== PC 39:1 ==

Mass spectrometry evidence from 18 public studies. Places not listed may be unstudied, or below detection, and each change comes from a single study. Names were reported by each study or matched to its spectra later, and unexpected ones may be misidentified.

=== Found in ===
sciatic nerve (Mus musculus)	3 studies
kidney (Mus musculus)	2 studies
fruit (Fragaria x ananassa)	1 study
whole body (Haemonchus contortus)	1 study
Huh7 cells (Homo sapiens)	1 study
blood serum (Homo sapiens)	1 study
22Rv1 cells (Homo sapiens)	1 study
superior frontal grey matter (Homo sapiens)	1 study
superior frontal white matter (Homo sapiens)	1 study
superior parietal grey matter (Homo sapiens)	1 study
superior parietal white matter (Homo sapiens)	1 study
A375 cells (Homo sapiens)	1 study
leaf (Lactuca sativa)	1 study
fruit (Malus domestica)	1 study
brain (Mesocricetus auratus)	1 study
blood plasma (Mus musculus)	1 study
retina (Mus musculus)	1 study
dorsal root ganglion (Mus musculus)	1 study
liver (Mus musculus)	1 study
brain (Mus musculus)	1 study
leaf (Ocimum basilicum)	1 study
supraspinatus muscle (Rattus norvegicus)	1 study
distal colon (Rattus norvegicus)	1 study
blood serum (Rattus norvegicus)	1 study
hippocampus (Rattus norvegicus)	1 study
heart (Rattus norvegicus)	1 study

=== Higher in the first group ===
lauric acid-rich diet vs normal chow, both with vehicle [plasma of female mice with experimental autoimmune encephalomyelitis]: 2.8× (n=9)